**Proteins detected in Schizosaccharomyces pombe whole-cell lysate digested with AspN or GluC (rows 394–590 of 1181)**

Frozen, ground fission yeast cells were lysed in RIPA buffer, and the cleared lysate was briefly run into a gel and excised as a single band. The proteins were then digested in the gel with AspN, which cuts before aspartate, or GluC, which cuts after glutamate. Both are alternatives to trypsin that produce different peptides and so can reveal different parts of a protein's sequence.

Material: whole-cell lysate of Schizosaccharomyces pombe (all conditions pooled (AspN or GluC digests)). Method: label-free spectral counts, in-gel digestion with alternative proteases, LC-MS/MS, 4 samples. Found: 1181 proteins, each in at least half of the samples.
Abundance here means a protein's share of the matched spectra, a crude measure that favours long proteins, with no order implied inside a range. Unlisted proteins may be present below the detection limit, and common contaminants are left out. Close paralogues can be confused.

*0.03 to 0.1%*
- aat2 (Aspartate aminotransferase, cytoplasmic)
- acp2 (F-actin-capping protein subunit beta)
- ada1 (AMP deaminase)
- ade6 (Phosphoribosylaminoimidazole carboxylase)
- ags1 (Cell wall alpha-1,3-glucan synthase ags1)
- alp11 (Cell polarity protein alp11)
- anc1 (ADP,ATP carrier protein)
- arc5 (Actin-related protein 2/3 complex subunit 5)
- asl1 (Alkali-sensitive linkage protein 1)
- atp16 (ATP synthase subunit delta, mitochondrial)
- atp3 (ATP synthase subunit gamma, mitochondrial)
- atp4 (ATP synthase subunit 4, mitochondrial)
- atp7 (ATP synthase subunit d, mitochondrial)
- btf3 (Nascent polypeptide-associated complex subunit beta)
- byr3 (Cellular nucleic acid-binding protein homolog)
- cbf5 (H/ACA ribonucleoprotein complex subunit cbf5)
- ccs1 (Superoxide dismutase 1 copper chaperone)
- cct1 (T-complex protein 1 subunit alpha)
- cdc42 (Cell division control protein 42 homolog)
- cfr1 (Cell fusion protein cfr1)
- cmb1 (Cytosine-containing mismatch-binding protein 1)
- cof1 (Cofilin)
- cox6 (Cytochrome c oxidase subunit 6, mitochondrial)
- cym1 (Presequence protease, mitochondrial)
- dbp3 (ATP-dependent RNA helicase dbp3)
- ebp2 (Probable rRNA-processing protein ebp2)
- eif3f (Eukaryotic translation initiation factor 3 subunit F)
- elf1 (mRNA export factor elf1)
- erg1 (Squalene epoxidase erg1)
- erg11 (Lanosterol 14-alpha demethylase erg11)
- erg5 (C-22 sterol desaturase ERG5)
- erg9 (Squalene synthase)
- erm1 (Putative endoplasmic reticulum metallopeptidase 1)
- fkh1 (Peptidyl-prolyl cis-trans isomerase)
- gcn1 (eIF-2-alpha kinase activator gcn1)
- gcn3 (Translation initiation factor eIF2B subunit alpha)
- gcs1 (Glutamate--cysteine ligase)
- gdh2 (Probable NAD-specific glutamate dehydrogenase)
- get3 (ATPase get3)
- ght5 (High-affinity glucose transporter ght5)
- gls2 (Glucosidase 2 subunit alpha)
- gpt1 (UDP-glucose:glycoprotein glucosyltransferase)
- grx1 (Glutaredoxin-1)
- gsa1 (Glutathione synthetase large chain)
- his2 (Histidinol dehydrogenase)
- his3 (Histidinol-phosphate aminotransferase)
- his7 (Histidine biosynthesis bifunctional protein his7)
- hmg1 (3-hydroxy-3-methylglutaryl-coenzyme A reductase)
- hom3 (Aspartokinase)
- hsp16 (Heat shock protein 16)
- hsp3106 (Glutathione-independent glyoxalase DJ-1)
- hsp78 (Heat shock protein 78, mitochondrial)
- idh1 (Isocitrate dehydrogenase [NAD] subunit 1, mitochondrial)
- idh2 (Isocitrate dehydrogenase [NAD] subunit 2, mitochondrial)
- ish1 (Stress response protein ish1)
- kgd1 (2-oxoglutarate dehydrogenase, mitochondrial)
- lcb1 (Serine palmitoyltransferase 1)
- lcb2 (Serine palmitoyltransferase 2)
- let1 (26S proteasome regulatory subunit 8 homolog)
- leu1 (3-isopropylmalate dehydrogenase)
- met16 (Probable phosphoadenosine phosphosulfate reductase)
- met17 (Homocysteine synthase)
- mge1 (GrpE protein homolog, mitochondrial)
- mic60 (MICOS complex subunit mic60)
- mmf1 (Protein mmf1, mitochondrial)
- nat10 (RNA cytidine acetyltransferase)
- nda2 (Tubulin alpha-1 chain)
- nmt1 (Glycylpeptide N-tetradecanoyltransferase)
- nro1 (Negative regulator of ofd1)
- nsp1 (Nucleoporin nsp1)
- nup189 (Nucleoporin nup189)
- nup61 (Nucleoporin nup61)
- obp1 (Oxysterol-binding protein-like protein 1)
- oca8 (Probable cytochrome b5 2)
- ogm1 (Dolichyl-phosphate-mannose--protein mannosyltransferase 1)
- pam1 (Probable proteasome subunit beta type-6)
- pcn1 (Proliferating cell nuclear antigen)
- pim1 (Protein pim1)
- plb3 (Probable lysophospholipase 3)
- plr1 (Pyridoxal reductase)
- pmm1 (Phosphomannomutase)
- ppa2 (Major serine/threonine-protein phosphatase PP2A-2 catalytic subunit)
- pro1 (Probable gamma-glutamyl phosphate reductase)
- psi1 (Protein psi1)
- psy1 (Syntaxin-like protein psy1)
- rds1 (Protein rds1)
- rip1 (Cytochrome b-c1 complex subunit Rieske, mitochondrial)
- rmt3 (Ribosomal protein arginine N-methyltransferase rmt3)
- rpb1 (DNA-directed RNA polymerase II subunit rpb1)
- rpl1001 (Large ribosomal subunit protein uL16A)
- rpl13 (Large ribosomal subunit protein eL13)
- rpl22 (Large ribosomal subunit protein eL22)
- rpl2301 (Large ribosomal subunit protein uL14A)
- rpl3201 (Large ribosomal subunit protein eL32B)
- rpl35 (Large ribosomal subunit protein uL29)
- rpl3601 (Large ribosomal subunit protein eL36A)
- rpl3801 (Large ribosomal subunit protein eL38A)
- rpl401 (Large ribosomal subunit protein uL4B)
- rpn1302 (Proteasomal ubiquitin receptor ADRM1 homolog rpn1302)
- rpn501 (26S proteasome regulatory subunit rpn501)
- rpp103 (Large ribosomal subunit protein P1C)
- rps101 (Small ribosomal subunit protein eS1A)
- rps1202 (Small ribosomal subunit protein eS12B)
- rps13 (Small ribosomal subunit protein uS15)
- rps1401 (Small ribosomal subunit protein uS11A)
- rps1501 (Small ribosomal subunit protein uS19A)
- rps2501 (Small ribosomal subunit protein eS25B)
- rps2801 (Small ribosomal subunit protein eS28A)
- rps3 (Small ribosomal subunit protein uS3)
- rps403 (Small ribosomal subunit protein eS4C)
- rps502 (Small ribosomal subunit protein uS7B)
- rpt3 (26S proteasome regulatory subunit 6B homolog)
- rpt4 (Probable 26S proteasome subunit rpt4)
- rvb1 (RuvB-like helicase 1)
- sal3 (Importin subunit beta-3)
- scs7 (Ceramide very long chain fatty acid hydroxylase scs7)
- sdh2 (Succinate dehydrogenase [ubiquinone] iron-sulfur subunit, mitochondrial)
- sds23 (Protein sds23/moc1)
- sec14 (Sec14 cytosolic factor)
- sec24 (Protein transport protein sec24)
- sgt2 (Small glutamine-rich tetratricopeptide repeat-containing protein 2)
- sly1 (Protein sly1)
- snu13 (13 kDa ribonucleoprotein-associated protein)
- SPAC1093.02 (Probable pyridoxamine 5'-phosphate oxidase)
- SPAC13A11.05 (Putative aminopeptidase C13A11.05)
- SPAC1851.02 (Uncharacterized acyltransferase C1851.02)
- SPAC23G3.12c (PDZ domain-containing protein C23G3.12c)
- SPAC27D7.09c (Uncharacterized but2-like protein C27D7.09c)
- SPAC27F1.06c (Probable peptidyl-prolyl cis-trans isomerase C27F1.06c)
- SPAC30C2.08 (CUB1 family protein C30C2.08)
- SPAC3A11.07 (Probable NADH-ubiquinone oxidoreductase C3A11.07, mitochondrial)
- SPAC4H3.07c (Putative thiosulfate sulfurtransferase, mitochondrial)
- SPAC4H3.09 (Putative acyl carrier protein, mitochondrial)
- SPAC513.07 (Putative uncharacterized oxidoreductase C513.07)
- SPAC521.03 (NADP-dependent 3-hydroxy acid dehydrogenase)
- SPAC644.05c (Probable deoxyuridine 5'-triphosphate nucleotidohydrolase)
- SPAC806.04c (Damage-control phosphatase SPAC806.04c)
- SPAC9G1.05 (Uncharacterized WD repeat-containing protein C9G1.05)
- SPAPB24D3.07c (Uncharacterized protein PB24D3.07c)
- SPAPB24D3.08c (Zinc-type alcohol dehydrogenase-like protein PB24D3.08c)
- SPAPYUK71.03c (Uncharacterized protein PYUK71.03c)
- SPBC1271.04c (Probable deoxyhypusine synthase)
- SPBC14C8.04 (Probable acetolactate synthase small subunit)
- SPBC1539.06 (Putative acyl-CoA-binding protein)
- SPBC1677.03c (Threonine dehydratase, mitochondrial)
- SPBC16E9.02c (CUE domain-containing protein 5)
- SPBC1711.08 (Uncharacterized protein C1711.08)
- SPBC1773.04 (Putative uncharacterized oxidoreductase C1773.04)
- SPBC215.10 (Uncharacterized hydrolase C215.10)
- SPBC21B10.08c (Uncharacterized protein C21B10.08c)
- SPBC21C3.19 (SDO1-like protein C21C3.19)
- SPBC25H2.16c (Probable ADP-ribosylation factor-binding protein C25H2.16c)
- SPBC30D10.14 (Uncharacterized AIM2 family protein C30D10.14)
- SPBC3D6.13c (Uncharacterized protein C3D6.13c)
- SPBC3H7.07c (Probable phosphoserine phosphatase)
- SPBC4.03c (Uncharacterized protein C4.03c)
- SPBC4.06 (Probable acid phosphatase SPBC4.06)
- SPBC460.02c (Putative glutathione S-transferase C460.02c)
- SPBC8E4.04 (Uncharacterized oxidoreductase C8E4.04)
- SPCC1259.09c (Probable pyruvate dehydrogenase protein X component, mitochondrial)
- SPCC1281.06c (Probable acyl-CoA desaturase)
- SPCC1322.09 (Maintenance of telomere capping protein 1)
- SPCC16C4.10 (Probable 6-phosphogluconolactonase)
- SPCC1795.05c (Uridylate kinase)
- SPCC23B6.04c (CRAL-TRIO domain-containing protein C23B6.04c)
- SPCC622.14 (Uncharacterized protein C622.14)
- SPCC63.14 (Uncharacterized protein C63.14)
- SPCPB16A4.05c (Uncharacterized urease accessory protein ureG-like)
- spi1 (GTP-binding nuclear protein spi1)
- srp68 (Signal recognition particle subunit srp68)
- sty1 (Mitogen-activated protein kinase sty1)
- sum1 (Eukaryotic translation initiation factor 3 subunit I)
- sum2 (Protein sum2)
- sxa1 (Aspartic proteinase sxa1)
- tif213 (Eukaryotic translation initiation factor 2 subunit gamma)
- tif451 (Eukaryotic translation initiation factor 4E-1)
- tif5 (Probable eukaryotic translation initiation factor 5)
- tim13 (Mitochondrial import inner membrane translocase subunit tim13)
- tom20 (Mitochondrial import receptor subunit tom20)
- tpp1 (Trehalose-phosphatase)
- tps1 (Alpha,alpha-trehalose-phosphate synthase [UDP-forming])
- trp3 (Probable anthranilate synthase component 1)
- trr1 (Thioredoxin reductase)
- tuf1 (Elongation factor Tu, mitochondrial)
- txl1 (Thioredoxin-like protein 1)
- ubp14 (Ubiquitin carboxyl-terminal hydrolase 14)
- ura2 (Probable dihydroorotase)
- ure1 (Urease)
- uso1 (Intracellular protein transport protein uso1)
- vma10 (V-type proton ATPase subunit G)
- vma8 (V-type proton ATPase subunit D)
- vps1 (Vacuolar protein sorting-associated protein 1)
- vtc2 (Vacuolar transporter chaperone complex subunit 2)
- vtc4 (Vacuolar transporter chaperone complex subunit 4)
- wbp1 (Dolichyl-diphosphooligosaccharide--protein glycosyltransferase subunit wbp1)
- ypt1 (GTP-binding protein ypt1)
- zhf1 (Zinc homeostasis factor 1)